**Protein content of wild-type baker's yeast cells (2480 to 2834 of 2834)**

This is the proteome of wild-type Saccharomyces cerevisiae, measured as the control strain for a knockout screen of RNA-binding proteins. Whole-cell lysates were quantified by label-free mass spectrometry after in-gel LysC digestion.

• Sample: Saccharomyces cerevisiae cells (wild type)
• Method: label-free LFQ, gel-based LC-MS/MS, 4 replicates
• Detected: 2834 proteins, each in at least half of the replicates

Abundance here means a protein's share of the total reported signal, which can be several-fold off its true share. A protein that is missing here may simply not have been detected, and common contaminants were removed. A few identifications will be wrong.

2480. D-amino-acid N-acetyltransferase HPA3 (HPA3): 7.4 ppm
2481. Nucleoporin NUP49/NSP49 (NUP49): 7.4 ppm
2482. Exosome complex component SKI6 (SKI6): 7.4 ppm
2483. Siderophore iron transporter ENB1 (ENB1): 7.4 ppm, found in 3 of 4
2484. Cell division cycle protein CDT1 (TAH11): 7.3 ppm
2485. Heme A synthase COX15 (COX15): 7.3 ppm, found in 3 of 4
2486. Transcriptional regulatory protein SDS3 (SDS3): 7.3 ppm
2487. Translation initiation factor eIF2 assembly protein (CDC123): 7.3 ppm
2488. Protein TEX1 (TEX1): 7.2 ppm
2489. Serine/threonine-protein kinase RAD53 (RAD53): 7.2 ppm, found in 3 of 4
2490. Inositol diphosphatase SIW14 (SIW14): 7.2 ppm
2491. S-adenosylmethionine permease SAM3 (SAM3): 7.2 ppm
2492. Transcriptional factor SWI5 (SWI5/ACE2): 7.2 ppm
2493. Serine/threonine-protein kinase HAL5 (HAL5): 7.2 ppm, found in 3 of 4
2494. Uncharacterized protein YGR127W (YGR127W): 7.2 ppm, found in 3 of 4
2495. Putative N-terminal acetyltransferase 2 (NAT2): 7.2 ppm
2496. Vacuolar protein sorting-associated protein 64 (VPS64): 7.1 ppm, found in 3 of 4
2497. mRNA export factor GLE1 (GLE1): 7.1 ppm, found in 3 of 4
2498. Mitochondrial pyruvate carrier 1 (MPC1): 7.1 ppm, found in 2 of 4
2499. Serine/threonine-protein kinase RIM15 (RIM15): 7.1 ppm, found in 3 of 4
2500. Oxysterol-binding protein homolog 3 (OSH3): 7.1 ppm, found in 3 of 4
2501. Pre-mRNA-splicing factor RDS3 (RDS3): 7.1 ppm
2502. Cytochrome c oxidase subunit 13, mitochondrial (COX13): 7 ppm
2503. Large ribosomal subunit protein uL4m (YML6): 7 ppm, found in 3 of 4
2504. Large ribosomal subunit protein uL10m (MRPL11): 7 ppm
2505. Mediator of RNA polymerase II transcription subunit 10 (NUT2): 7 ppm
2506. Cullin-3 (CUL3): 7 ppm, found in 3 of 4
2507. tRNA dimethylallyltransferase (MOD5): 7 ppm
2508. ADP-ribose 1''-phosphate phosphatase (POA1): 6.9 ppm, found in 3 of 4
2509. Pre-mRNA-splicing factor PRP9 (PRP9): 6.9 ppm, found in 3 of 4
2510. High-affinity methionine permease (MUP1): 6.9 ppm
2511. RNA exonuclease 3 (REX3): 6.9 ppm, found in 3 of 4
2512. Threonine--tRNA ligase, mitochondrial (MST1): 6.9 ppm
2513. Oxidant-induced cell-cycle arrest protein 5 (OCA5): 6.9 ppm, found in 3 of 4
2514. Protein IMPACT homolog (YIH1): 6.9 ppm
2515. Cytochrome B pre-mRNA-processing protein 2 (CBP2): 6.9 ppm, found in 3 of 4
2516. Cystathionine beta-lyase (STR3): 6.9 ppm, found in 3 of 4
2517. Elongator complex protein 6 (ELP6): 6.9 ppm, found in 2 of 4
2518. Uncharacterized protein ANR2 (ANR2): 6.9 ppm
2519. Probable transcription factor TDA9 (TDA9): 6.8 ppm, found in 2 of 4
2520. Target of rapamycin complex 1 subunit KOG1 (KOG1): 6.8 ppm
2521. Fork head protein homolog 1 (FKH1): 6.8 ppm, found in 3 of 4
2522. Trans-aconitate 3-methyltransferase (TMT1): 6.8 ppm
2523. DASH complex subunit SPC34 (SPC34): 6.8 ppm, found in 3 of 4
2524. Bud site selection protein 14 (BUD14): 6.8 ppm
2525. V-type proton ATPase subunit a, Golgi isoform (STV1): 6.8 ppm, found in 2 of 4
2526. Vacuolar ATPase assembly protein VMA22 (VMA22): 6.7 ppm
2527. rRNA-processing protein FCF1 (FCF1): 6.7 ppm, found in 3 of 4
2528. Protein ATP11, mitochondrial (ATP11): 6.7 ppm
2529. Deoxycytidylate deaminase (DCD1): 6.7 ppm, found in 3 of 4
2530. Uncharacterized protein YBL081W (YBL081W): 6.7 ppm, found in 3 of 4
2531. N-alpha-acetyltransferase 30 (MAK3): 6.7 ppm, found in 3 of 4
2532. Mitofusin FZO1 (FZO1): 6.7 ppm, found in 3 of 4
2533. Protein YIP5 (YIP5): 6.7 ppm, found in 2 of 4
2534. Mitochondrial import inner membrane translocase subunit TIM17 (TIM17): 6.7 ppm
2535. AP-2 complex subunit beta (APL1): 6.6 ppm
2536. GPN-loop GTPase 2 (GPN2): 6.6 ppm
2537. CCR4-associated factor 4 (CAF4): 6.6 ppm, found in 3 of 4
2538. Serine/threonine-protein phosphatase 4 catalytic subunit (PPH3): 6.6 ppm
2539. Conserved oligomeric Golgi complex subunit 2 (COG2): 6.5 ppm
2540. SCF-associated factor 1 (SAF1): 6.5 ppm, found in 3 of 4
2541. SWI5-dependent HO expression protein 2 (SHE2): 6.5 ppm, found in 3 of 4
2542. Regulator of rDNA transcription protein 14 (RRT14): 6.5 ppm
2543. Histone-lysine N-methyltransferase, H3 lysine-4 specific (SET1): 6.5 ppm
2544. Mitochondrial dicarboxylate transporter (DIC1): 6.4 ppm, found in 2 of 4
2545. Probable proline--tRNA ligase, mitochondrial (AIM10): 6.4 ppm
2546. GTP-binding protein GTR1 (GTR1): 6.4 ppm, found in 3 of 4
2547. Regulatory protein SIR4 (SIR4): 6.3 ppm
2548. AP-2 complex subunit alpha (APL3): 6.3 ppm
2549. Mediator of RNA polymerase II transcription subunit 4 (MED4): 6.3 ppm
2550. YAP1-binding protein 2 (YBP2): 6.3 ppm
2551. Spliceosomal protein DIB1 (DIB1): 6.3 ppm, found in 3 of 4
2552. Ubiquitin-like-specific protease 1 (ULP1): 6.2 ppm
2553. Protein transport protein YIF1 (YIF1): 6.2 ppm
2554. Putative nitroreductase HBN1 (HBN1): 6.2 ppm
2555. Protein CFT1 (CFT1): 6.2 ppm
2556. Mitochondrial import inner membrane translocase subunit TIM10 (TIM10): 6.2 ppm
2557. Vacuolar protein sorting-associated protein 54 (VPS54): 6.1 ppm
2558. Origin recognition complex subunit 1 (ORC1): 6.1 ppm
2559. Pre-mRNA-processing protein PRP40 (PRP40): 6.1 ppm, found in 3 of 4
2560. Pre-mRNA-splicing factor ATP-dependent RNA helicase PRP22 (PRP22): 6.1 ppm, found in 3 of 4
2561. Restriction of telomere capping protein 5 (RTC5): 6.1 ppm
2562. Ceramide synthase LAC1 (LAC1): 6.1 ppm, found in 2 of 4
2563. Large ribosomal subunit protein uL24m (MRPL40): 6 ppm, found in 3 of 4
2564. Serine/threonine-protein phosphatase PP-Z1 (PPZ1): 6 ppm
2565. Small ribosomal subunit protein uS7m (RSM7): 6 ppm, found in 3 of 4
2566. NPC intracellular sterol transporter 1-related protein 1 (NCR1): 6 ppm, found in 3 of 4
2567. Protein TRI1 (TRI1): 6 ppm, found in 3 of 4
2568. Small ribosomal subunit protein bS16m (MRPS16): 6 ppm
2569. Syntaxin VAM3 (VAM3): 6 ppm
2570. Cell cycle protein kinase DBF2 (DBF2): 6 ppm, found in 3 of 4
2571. Diadenosine 5',5'''-P1,P4-tetraphosphate phosphorylase 2 (APA2): 5.9 ppm, found in 3 of 4
2572. AN1-type zinc finger protein TMC1 (TMC1): 5.9 ppm, found in 3 of 4
2573. AP-1 complex subunit sigma-1 (APS1): 5.9 ppm, found in 3 of 4
2574. Oleate-activated transcription factor 1 (OAF1): 5.9 ppm, found in 3 of 4
2575. Ataxin-10 homolog (CTR86): 5.8 ppm, found in 3 of 4
2576. Origin recognition complex subunit 2 (ORC2): 5.8 ppm
2577. Ino eighty subunit 2 (IES2): 5.8 ppm
2578. RNA polymerase II transcription factor B subunit 3 (TFB3): 5.8 ppm, found in 3 of 4
2579. Uncharacterized protein YMR130W (YMR130W): 5.7 ppm, found in 2 of 4
2580. Putative pyridoxal kinase BUD16 (BUD16): 5.7 ppm, found in 3 of 4
2581. t-SNARE affecting a late Golgi compartment protein 2 (TLG2): 5.7 ppm, found in 2 of 4
2582. Serine/threonine-protein kinase CLA4 (CLA4): 5.7 ppm, found in 2 of 4
2583. Pre-mRNA-splicing factor SAD1 (SAD1): 5.7 ppm, found in 3 of 4
2584. GPI ethanolamine phosphate transferase 2 (LAS21): 5.6 ppm, found in 3 of 4
2585. Clathrin coat assembly protein AP180B (YAP1802): 5.6 ppm
2586. Ras-like protein 1 (RAS1): 5.6 ppm
2587. Small ribosomal subunit protein mS37 (MRP10): 5.6 ppm
2588. Origin recognition complex subunit 4 (ORC4): 5.6 ppm, found in 3 of 4
2589. Small nuclear ribonucleoprotein Sm D3 (SMD3): 5.6 ppm, found in 3 of 4
2590. SWR1-complex protein 4 (SWC4): 5.5 ppm
2591. tRNA wybutosine-synthesizing protein 2 (TRM12): 5.5 ppm, found in 3 of 4
2592. BolA-like protein 3 (BOL3): 5.5 ppm
2593. Kinesin-like protein KIP3 (KIP3): 5.4 ppm
2594. Uncharacterized protein YBR225W (YBR225W): 5.4 ppm
2595. Nonsense-mediated mRNA decay protein 2 (NMD2): 5.4 ppm, found in 3 of 4
2596. DASH complex subunit DAD3 (DAD3): 5.4 ppm
2597. Mitochondrial transcription factor 1 (MTF1): 5.4 ppm
2598. KH domain-containing protein YLL032C (YLL032C): 5.4 ppm
2599. Uncharacterized protein YEL043W (YEL043W): 5.4 ppm, found in 3 of 4
2600. 23 kDa U4/U6.U5 small nuclear ribonucleoprotein component (SNU23): 5.4 ppm
2601. Peroxisomal ATPase PEX1 (PEX1): 5.4 ppm, found in 3 of 4
2602. U4/U6 small nuclear ribonucleoprotein PRP4 (PRP4): 5.3 ppm
2603. Dehydrodolichyl diphosphate synthase complex subunit RER2 (RER2): 5.3 ppm
2604. Serine/threonine-protein kinase TOR2 (TOR2): 5.3 ppm, found in 2 of 4
2605. DNA-directed RNA polymerase III subunit RPC7 (RPC31): 5.3 ppm, found in 3 of 4
2606. tRNA-dihydrouridine(20a/20b) synthase [NAD(P)+] (DUS4): 5.3 ppm, found in 3 of 4
2607. Protein YSC84 (YSC84): 5.3 ppm, found in 3 of 4
2608. Glutamate--tRNA ligase, mitochondrial (MSE1): 5.3 ppm
2609. Mitochondrial inner membrane i-AAA protease supercomplex subunit MGR3 (MGR3): 5.2 ppm
2610. Triacylglycerol lipase 5 (TGL5): 5.2 ppm, found in 3 of 4
2611. SWI/SNF global transcription activator complex subunit SWP82 (SWP82): 5.2 ppm
2612. Autophagy-related protein 21 (ATG21): 5.1 ppm, found in 3 of 4
2613. Large ribosomal subunit protein mL58 (MRPL20): 5.1 ppm, found in 2 of 4
2614. U4/U6 small nuclear ribonucleoprotein PRP3 (PRP3): 5.1 ppm
2615. ATP-dependent DNA helicase MPH1 (MPH1): 5.1 ppm
2616. Large ribosomal subunit protein mL41 (MRPL27): 5.1 ppm
2617. Autophagy-related protein 13 (ATG13): 5.1 ppm, found in 3 of 4
2618. Protein MUM2 (MUM2): 5 ppm, found in 2 of 4
2619. U1 small nuclear ribonucleoprotein component SNU71 (SNU71): 5 ppm
2620. Low affinity vacuolar monovalent cation/H(+) antiporter (VNX1): 5 ppm, found in 3 of 4
2621. Ubiquinone biosynthesis monooxygenase COQ6, mitochondrial (COQ6): 5 ppm
2622. Trafficking protein particle complex subunit 33 (TRS33): 5 ppm, found in 2 of 4
2623. U1 small nuclear ribonucleoprotein 70 kDa homolog (SNP1): 5 ppm
2624. Cold tolerance protein 1 (CTO1): 5 ppm
2625. Sorting nexin-41 (SNX41): 5 ppm, found in 3 of 4
2626. Cell wall mannoprotein PST1 (PST1): 5 ppm, found in 3 of 4
2627. Triacylglycerol lipase 3 (TGL3): 4.9 ppm, found in 3 of 4
2628. SWI/SNF chromatin-remodeling complex subunit SWI1 (SWI1): 4.9 ppm
2629. Triacylglycerol lipase 4 (TGL4): 4.9 ppm
2630. Vacuolar protein sorting-associated protein 52 (VPS52): 4.9 ppm
2631. ULP1-interacting protein 3 (UIP3): 4.8 ppm, found in 3 of 4
2632. Uncharacterized WD repeat-containing protein YNL035C (YNL035C): 4.8 ppm, found in 3 of 4
2633. Syntaxin-8 (SYN8): 4.8 ppm, found in 3 of 4
2634. Silent chromatin protein ESC1 (ESC1): 4.7 ppm, found in 2 of 4
2635. Nuclear fusion protein BIK1 (BIK1): 4.7 ppm
2636. Transcription factor VHR1 (VHR1/VHR2): 4.7 ppm, found in 3 of 4
2637. SWI/SNF chromatin-remodeling complex subunit SNF5 (SNF5): 4.6 ppm
2638. ATP synthase subunit delta, mitochondrial (ATP16): 4.6 ppm, found in 2 of 4
2639. Structural maintenance of chromosomes protein 6 (SMC6): 4.5 ppm, found in 2 of 4
2640. Serine/threonine-protein kinase KIN4 (KIN4): 4.5 ppm
2641. Nuclear control of ATPase protein 2 (NCA2): 4.5 ppm
2642. Succinate dehydrogenase assembly factor 2, mitochondrial (SDH5): 4.5 ppm, found in 3 of 4
2643. Small ribosomal subunit protein uS10m (RSM10): 4.5 ppm
2644. DNA-directed RNA polymerase II subunit RPB7 (RPB7): 4.5 ppm, found in 3 of 4
2645. Protein PBN1 (PBN1): 4.5 ppm
2646. Cytokinesis protein 3 (CYK3): 4.5 ppm, found in 2 of 4
2647. Protein BNI4 (BNI4): 4.4 ppm, found in 3 of 4
2648. Probable family 17 glucosidase SCW10 (SCW10): 4.3 ppm, found in 2 of 4
2649. tRNA 2'-phosphotransferase (TPT1): 4.3 ppm, found in 3 of 4
2650. DASH complex subunit SPC19 (SPC19): 4.3 ppm
2651. Uncharacterized protein YLR407W (YLR407W): 4.3 ppm
2652. Mannosyl phosphorylinositol ceramide synthase regulatory protein CSG2 (CSG2): 4.3 ppm, found in 3 of 4
2653. Peroxisomal ATPase PEX6 (PEX6): 4.1 ppm, found in 3 of 4
2654. DASH complex subunit DUO1 (DUO1): 4.1 ppm, found in 2 of 4
2655. HDA1 complex subunit 3 (HDA3): 4.1 ppm, found in 3 of 4
2656. Uncharacterized SVF1-like protein YLR225C (YLR225C): 4.1 ppm, found in 2 of 4
2657. Transcription factor tau 131 kDa subunit (TFC4): 4.1 ppm, found in 3 of 4
2658. Chromatin modification-related protein EAF1 (EAF1): 4.1 ppm, found in 3 of 4
2659. ERAD-associated E3 ubiquitin-protein ligase ASI1 (ASI1): 4 ppm
2660. MIP18 family protein YHR122W (YHR122W): 4 ppm, found in 2 of 4
2661. Vacuolar protein sorting-associated protein 30 (VPS30): 4 ppm
2662. Ribosome-releasing factor 2, mitochondrial (MEF2): 4 ppm, found in 2 of 4
2663. Probable serine/threonine-protein kinase KCC4 (KCC4): 4 ppm
2664. Origin recognition complex subunit 3 (ORC3): 4 ppm
2665. Syntaxin UFE1 (UFE1): 4 ppm, found in 3 of 4
2666. Pre-mRNA-splicing factor CWC2 (CWC2): 4 ppm, found in 2 of 4
2667. 56 kDa U1 small nuclear ribonucleoprotein component (SNU56): 3.9 ppm, found in 3 of 4
2668. Inhibitory regulator protein BUD2/CLA2 (BUD2): 3.9 ppm, found in 3 of 4
2669. mRNA transport factor GFD1 (GFD1): 3.9 ppm, found in 3 of 4
2670. Transcriptional activator of sulfur metabolism MET4 (MET4): 3.9 ppm
2671. Cullin-8 (RTT101): 3.9 ppm, found in 2 of 4
2672. Uncharacterized protein YMR124W (YMR124W): 3.9 ppm, found in 3 of 4
2673. Pre-mRNA-splicing factor PRP21 (PRP21): 3.8 ppm, found in 2 of 4
2674. eRF1 methyltransferase catalytic subunit MTQ2 (MTQ2): 3.8 ppm, found in 3 of 4
2675. DNA mismatch repair protein MSH3 (MSH3): 3.8 ppm, found in 3 of 4
2676. ISWI one complex protein 4 (IOC4): 3.8 ppm
2677. Halotolerance protein 9 (HAL9): 3.7 ppm, found in 3 of 4
2678. Cytochrome c oxidase assembly factor 6 (COA6): 3.7 ppm
2679. Guanine nucleotide-binding protein alpha-2 subunit (GPA2): 3.7 ppm
2680. Nuclear import protein MOG1 (MOG1): 3.7 ppm, found in 2 of 4
2681. Probable gluconokinase (YDR248C): 3.6 ppm, found in 3 of 4
2682. Ubiquitin-like modifier-activating enzyme ATG7 (ATG7): 3.6 ppm, found in 3 of 4
2683. GTP-binding protein YPT10 (YPT10): 3.6 ppm, found in 2 of 4
2684. Serine/threonine-protein kinase PSK2 (PSK2): 3.6 ppm, found in 2 of 4
2685. Diacylglycerol O-acyltransferase 1 (DGA1): 3.6 ppm
2686. mRNA-binding protein PUF2 (PUF2): 3.6 ppm
2687. DNA primase large subunit (PRI2): 3.5 ppm
2688. Uncharacterized protein TRE1 (TRE1): 3.5 ppm, found in 2 of 4
2689. Ribosomal lysine N-methyltransferase 2 (RKM2): 3.5 ppm, found in 3 of 4
2690. RNA-binding protein RMD9-like, mitochondrial (YBR238C): 3.5 ppm, found in 3 of 4
2691. Sigma-like sequence protein 1, mitochondrial (SLS1): 3.5 ppm, found in 3 of 4
2692. F-box protein HRT3 (HRT3): 3.5 ppm, found in 3 of 4
2693. Vacuolar basic amino acid transporter VSB1 (VSB1): 3.5 ppm, found in 3 of 4
2694. Transcription factor PDR1 (PDR1): 3.5 ppm
2695. CTP-dependent diacylglycerol kinase 1 (DGK1): 3.5 ppm
2696. J protein JJJ1 (JJJ1): 3.4 ppm, found in 2 of 4
2697. Protein CAF40 (CAF40): 3.4 ppm, found in 3 of 4
2698. Actin-like protein ARP6 (ARP6): 3.4 ppm, found in 2 of 4
2699. Phosphatidylinositol 4,5-bisphosphate-binding protein SLM1 (SLM1): 3.4 ppm, found in 2 of 4
2700. Inactive deaminase YJL070C (YJL070C): 3.4 ppm
2701. Probable ERAD-associated E3 ubiquitin-protein ligase ASI1 (ASI3): 3.3 ppm, found in 2 of 4
2702. Cytosolic Fe-S cluster assembly factor CFD1 (CFD1): 3.3 ppm
2703. DNA polymerase delta subunit 3 (POL32): 3.3 ppm
2704. Transcription factor tau 138 kDa subunit (TFC3): 3.3 ppm, found in 3 of 4
2705. Poly(A) ribonuclease POP2 (POP2): 3.3 ppm
2706. Condensin complex subunit 3 (YCG1): 3.3 ppm
2707. E3 ubiquitin-protein ligase MAG2 (MAG2): 3.3 ppm, found in 3 of 4
2708. Large ribosomal subunit protein mL61 (MRP49): 3.3 ppm, found in 2 of 4
2709. Peroxisome assembly protein 22 (PEX22): 3.2 ppm, found in 3 of 4
2710. Probable dolichyl-phosphate-mannose--protein mannosyltransferase 7 (PMT7): 3.2 ppm, found in 2 of 4
2711. SVP1-like protein 2 (HSV2): 3.2 ppm, found in 2 of 4
2712. E3 ubiquitin-protein ligase DMA1 (DMA1): 3.2 ppm, found in 2 of 4
2713. RNA-binding suppressor of PAS kinase protein 1 (RBS1): 3.2 ppm, found in 2 of 4
2714. Mitochondrial chaperone BCS1 (BCS1): 3.2 ppm, found in 2 of 4
2715. Y' element ATP-dependent helicase protein 1 copy 2 (YRF1-2/YRF1-6/YRF1-4/…): 3.2 ppm, found in 3 of 4
2716. Nicotinamide mononucleotide adenylyltransferase (POF1): 3.1 ppm, found in 2 of 4
2717. Exosome complex component MTR3 (MTR3): 3.1 ppm, found in 2 of 4
2718. Homoserine O-acetyltransferase (MET2): 3.1 ppm, found in 3 of 4
2719. Manganese resistance protein MNR2 (MNR2): 3.1 ppm, found in 2 of 4
2720. SET domain-containing protein 3 (SET3): 3.1 ppm, found in 3 of 4
2721. Protein phosphatase 2C homolog 1 (PTC1): 3.1 ppm, found in 2 of 4
2722. Protein PXR1 (PXR1): 3 ppm, found in 2 of 4
2723. Serine/threonine-protein kinase KIC1 (KIC1): 3 ppm, found in 2 of 4
2724. Ubiquitin thioesterase OTU1 (OTU1): 3 ppm, found in 2 of 4
2725. Serine--tRNA ligase, mitochondrial (DIA4): 3 ppm, found in 2 of 4
2726. Type 2A phosphatase activator TIP41 (TIP41): 3 ppm, found in 3 of 4
2727. Mitochondrial protein import protein ZIM17 (ZIM17): 3 ppm, found in 2 of 4
2728. Zinc-regulated transporter 3 (ZRT3): 2.9 ppm, found in 2 of 4
2729. Uncharacterized protein YNL193W (YNL193W): 2.9 ppm, found in 2 of 4
2730. Transcription initiation factor TFIID subunit 2 (TAF2): 2.9 ppm, found in 2 of 4
2731. Protein CBP3, mitochondrial (CBP3): 2.9 ppm, found in 2 of 4
2732. Inhibitory regulator protein IRA1 (IRA1): 2.9 ppm, found in 2 of 4
2733. Mediator of RNA polymerase II transcription subunit 18 (SRB5): 2.9 ppm, found in 2 of 4
2734. Uncharacterized protein YMR295C (YMR295C): 2.9 ppm, found in 2 of 4
2735. HMG2-induced ER-remodeling protein 1 (HER1): 2.9 ppm, found in 3 of 4
2736. Monopolin complex subunit CSM1 (CSM1): 2.8 ppm, found in 2 of 4
2737. Probable GTPase-activating protein GYL1 (GYL1): 2.8 ppm, found in 2 of 4
2738. Mannosyltransferase KTR6 (KTR6): 2.8 ppm, found in 2 of 4
2739. ATP synthase assembly factor FMC1, mitochondrial (FMC1): 2.8 ppm, found in 2 of 4
2740. Protein MGA2 (MGA2/SPT23): 2.7 ppm, found in 2 of 4
2741. Negative cofactor 2 complex subunit beta (NCB2): 2.7 ppm, found in 2 of 4
2742. Protein HSH49 (HSH49): 2.7 ppm
2743. Calcium channel YVC1 (YVC1): 2.7 ppm, found in 2 of 4
2744. FAS1 domain-containing protein YLR001C (YLR001C): 2.7 ppm, found in 2 of 4
2745. UBX domain-containing protein 3 (UBX3): 2.7 ppm, found in 2 of 4
2746. Cystathionine gamma-synthase (STR2): 2.7 ppm, found in 2 of 4
2747. Lipid droplet hydrolase 1 (LDH1): 2.6 ppm, found in 2 of 4
2748. Vacuolar protein sorting-associated protein 28 (VPS28): 2.6 ppm, found in 3 of 4
2749. Protein SOK1 (SOK1): 2.6 ppm, found in 2 of 4
2750. GTPase-GDP dissociation stimulator BEM4 (BEM4): 2.6 ppm
2751. Protein ZDS1 (ZDS1): 2.5 ppm, found in 3 of 4
2752. Regulatory protein ADR1 (ADR1): 2.5 ppm, found in 2 of 4
2753. Pre-mRNA-splicing factor CWC15 (CWC15): 2.5 ppm, found in 2 of 4
2754. Protein LSO2 (LSO2): 2.5 ppm, found in 2 of 4
2755. LSM complex subunit LSM6 (LSM6): 2.5 ppm, found in 2 of 4
2756. Flap endonuclease 1 (RAD27): 2.5 ppm, found in 3 of 4
2757. Vacuolar protein sorting-associated protein 16 (VPS16): 2.5 ppm, found in 2 of 4
2758. Oligomycin resistance ATP-dependent permease YOR1 (YOR1): 2.5 ppm, found in 2 of 4
2759. Ribosomal lysine N-methyltransferase 3 (RKM3): 2.5 ppm, found in 2 of 4
2760. Vacuolar protein sorting-associated protein 51 (VPS51): 2.5 ppm, found in 3 of 4
2761. Protein PUN1 (PUN1): 2.5 ppm, found in 2 of 4
2762. Peptide methionine sulfoxide reductase 2 (MXR2): 2.4 ppm, found in 2 of 4
2763. cAMP-dependent protein kinase type 2 (TPK2): 2.4 ppm, found in 2 of 4
2764. GID complex subunit 1 (VID30): 2.4 ppm, found in 2 of 4
2765. Kinetochore protein SPC24 (SPC24): 2.4 ppm, found in 2 of 4
2766. Large ribosomal subunit protein bL19m (IMG1): 2.4 ppm, found in 2 of 4
2767. Ubiquinone biosynthesis O-methyltransferase, mitochondrial (COQ3): 2.4 ppm, found in 2 of 4
2768. Mitochondrial import protein 2 (MIM2): 2.3 ppm
2769. Siroheme biosynthesis protein MET8 (MET8): 2.3 ppm, found in 2 of 4
2770. Putative lipase ROG1 (ROG1): 2.3 ppm, found in 2 of 4
2771. Putative cyclin-dependent kinase inhibitor SPL2 (SPL2): 2.3 ppm, found in 2 of 4
2772. Protein JSN1 (JSN1): 2.3 ppm, found in 2 of 4
2773. UBX domain-containing protein 5 (UBX5): 2.2 ppm, found in 2 of 4
2774. Mitochondrial intermembrane space cysteine motif-containing protein MIX23 (MIX23): 2.2 ppm, found in 2 of 4
2775. Mitochondrial chaperone TCM62 (TCM62): 2.2 ppm, found in 2 of 4
2776. Magnesium transporter ALR1 (ALR1): 2.2 ppm, found in 2 of 4
2777. Pre-mRNA-splicing factor CLF1 (CLF1): 2.2 ppm, found in 2 of 4
2778. DNA damage-binding protein CMR1 (CMR1): 2.2 ppm, found in 2 of 4
2779. 5-formyltetrahydrofolate cyclo-ligase (FAU1): 2.2 ppm, found in 2 of 4
2780. DNA repair and recombination protein RAD52 (RAD52): 2.2 ppm, found in 2 of 4
2781. Tricarboxylate transport protein (CTP1): 2.2 ppm, found in 2 of 4
2782. RNA polymerase II-associated protein RBA50 (RBA50): 2.2 ppm, found in 2 of 4
2783. pH-response regulator protein palA/RIM20 (RIM20): 2.1 ppm, found in 2 of 4
2784. Altered inheritance of mitochondria protein 4 (AIM4): 2.1 ppm, found in 2 of 4
2785. Pheromone-regulated membrane protein 5 (PRM5): 2.1 ppm, found in 3 of 4
2786. Bis(5'-adenosyl)-triphosphatase (HNT2): 2.1 ppm, found in 2 of 4
2787. General transcription and DNA repair factor IIH subunit SSL1 (SSL1): 2.1 ppm, found in 2 of 4
2788. DNA-directed RNA polymerase, mitochondrial (RPO41): 2.1 ppm, found in 2 of 4
2789. Rho-type GTPase-activating protein 2 (RGA2): 2.1 ppm, found in 3 of 4
2790. Serine/threonine-protein kinase CBK1 (CBK1): 2 ppm, found in 2 of 4
2791. Uncharacterized membrane protein YBR220C (YBR220C): 2 ppm, found in 2 of 4
2792. mRNA 3'-end-processing protein RNA15 (RNA15): 2 ppm, found in 2 of 4
2793. Guanine nucleotide-binding protein subunit beta 1 (GPB1): 2 ppm, found in 2 of 4
2794. ADP-ribosylation factor-like protein 3 (ARL3): 2 ppm, found in 2 of 4
2795. Pre-mRNA-processing protein 45 (PRP45): 2 ppm, found in 2 of 4
2796. Cytochrome c1, heme protein, mitochondrial (CYT1): 2 ppm, found in 2 of 4
2797. ATP-dependent RNA helicase FAL1 (FAL1): 1.9 ppm, found in 3 of 4
2798. Cytochrome c lysine N-methyltransferase 1 (CTM1): 1.9 ppm, found in 2 of 4
2799. Bud site selection protein 4 (BUD4): 1.8 ppm, found in 2 of 4
2800. Putative methyltransferase YMR310C (YMR310C): 1.8 ppm, found in 2 of 4
2801. Maintenance of mitochondrial morphology protein 1 (MMM1): 1.8 ppm, found in 2 of 4
2802. Cell wall mannoprotein HSP150 (HSP150): 1.8 ppm, found in 2 of 4
2803. Cop9 signalosome-interactor 1 (CSI1): 1.7 ppm, found in 2 of 4
2804. ATP-dependent RNA helicase MRH4, mitochondrial (MRH4): 1.7 ppm, found in 2 of 4
2805. Condensin complex subunit 2 (BRN1): 1.7 ppm, found in 2 of 4
2806. Protein SPP41 (SPP41): 1.6 ppm, found in 2 of 4
2807. Large ribosomal subunit protein bL9m (MRPL50): 1.6 ppm, found in 2 of 4
2808. Protein ICE2 (ICE2): 1.6 ppm, found in 2 of 4
2809. Mediator of RNA polymerase II transcription subunit 1 (MED1): 1.6 ppm, found in 2 of 4
2810. Uncharacterized mitochondrial membrane protein FMP10 (FMP10): 1.5 ppm, found in 2 of 4
2811. Asparagine--tRNA ligase, mitochondrial (SLM5): 1.5 ppm, found in 2 of 4
2812. Zinc finger protein YPR022C (YPR022C): 1.5 ppm, found in 2 of 4
2813. Probable mannosyltransferase KTR5 (KTR5): 1.5 ppm, found in 2 of 4
2814. PHO85 cyclin-6 (PCL6): 1.5 ppm, found in 2 of 4
2815. GTPase-activating protein SAC7 (SAC7): 1.5 ppm, found in 2 of 4
2816. Protein OCA4 (OCA4): 1.4 ppm, found in 2 of 4
2817. Leucine-rich repeat-containing protein SOG2 (SOG2): 1.4 ppm, found in 2 of 4
2818. Ubiquitin carboxyl-terminal hydrolase 13 (UBP13): 1.4 ppm, found in 2 of 4
2819. Protein FYV8 (FYV8): 1.4 ppm, found in 2 of 4
2820. Man(5)GlcNAc(2)-PP-dolichol translocation protein RFT1 (RFT1): 1.3 ppm, found in 2 of 4
2821. Protein MSO1 (MSO1): 1.2 ppm, found in 2 of 4
2822. Protein PAL1 (PAL1): 1.2 ppm, found in 2 of 4
2823. Transaldolase NQM1 (NQM1): 1.2 ppm, found in 2 of 4
2824. Vacuolar morphogenesis protein 6 (VAM6): 1.2 ppm, found in 2 of 4
2825. Chromatin modification-related protein EAF5 (EAF5): 1.1 ppm, found in 3 of 4
2826. Telomere length regulation protein TEL2 (TEL2): 1.1 ppm, found in 2 of 4
2827. Obg-like ATPase homolog (YLF2): 1.1 ppm, found in 2 of 4
2828. Cell division control protein 4 (CDC4): 1.1 ppm, found in 2 of 4
2829. RNA polymerase II nuclear localization protein IWR1 (IWR1): 1 ppm, found in 2 of 4
2830. Transcriptional regulator MET31 (MET31): 0.81 ppm, found in 2 of 4
2831. Uncharacterized membrane protein YNL320W (YNL320W): 0.72 ppm, found in 2 of 4
2832. Glycogen debranching enzyme (GDB1): 0.71 ppm, found in 2 of 4
2833. Polyamine transporter TPO5 (TPO5): 0.57 ppm, found in 2 of 4
2834. Anaphase-promoting complex subunit 5 (APC5): 0.29 ppm, found in 2 of 4